Bacillus subtilis Chorismate synthase (aroC)

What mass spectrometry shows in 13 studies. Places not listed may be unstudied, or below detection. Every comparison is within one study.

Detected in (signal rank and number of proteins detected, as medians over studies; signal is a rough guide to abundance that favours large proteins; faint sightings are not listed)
pellicle biofilm  #150 of 2500 (1 study)
cultured cells  #310 of 1700 (8 studies, middle half 240 to 440)
spores and germinating cells  #350 of 1500 (1 study)
spores  #550 of 1300 (1 study)

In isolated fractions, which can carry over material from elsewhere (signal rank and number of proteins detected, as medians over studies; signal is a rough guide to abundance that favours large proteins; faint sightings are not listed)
cultured cells, cytosol  #150 of 1100 (1 study)
cultured cells, soluble fraction  #210 of 1700 (1 study)
cultured cells, culture medium  #340 of 1300 (1 study)

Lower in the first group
ymcA deletion vs wild type, late exponential phase [Bacillus subtilis 168 cells grown in LB]: 1.9× (n=4)